Title: Cytochrome b (cob), Glycine max

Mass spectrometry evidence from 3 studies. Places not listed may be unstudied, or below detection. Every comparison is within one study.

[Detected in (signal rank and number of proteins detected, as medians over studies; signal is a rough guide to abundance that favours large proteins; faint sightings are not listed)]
leaf [rank 1200 of 1800 (1 study)]
root [rank 2600 of 5500 (1 study)]
seed [rank 2200 of 3500 (1 study)]